== LOC681708 protein (Tmem41a) in Rattus norvegicus [B1WC43] ==

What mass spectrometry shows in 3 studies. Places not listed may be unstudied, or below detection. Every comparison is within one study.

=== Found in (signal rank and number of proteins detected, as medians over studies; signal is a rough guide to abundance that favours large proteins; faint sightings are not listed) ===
heart  rank 4200 of 6700 (1 study)
INS-1E cells  rank 5200 of 10000 (1 study)

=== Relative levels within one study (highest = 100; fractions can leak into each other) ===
fractions of INS-1E cells: membranes 100, whole 60, nucleus 35

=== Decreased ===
rat INS-1E insulinoma cells; thapsigargin 200 nM (16 h) vs untreated: 1.4-fold (n=2)
rat INS-1E insulinoma cells; thapsigargin 200 nM (24 h) vs untreated: 1.5-fold (n=2)

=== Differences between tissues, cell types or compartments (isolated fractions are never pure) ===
Rattus norvegicus INS-1E cells; nucleus vs total lysate: 1.7-fold lower (n=3)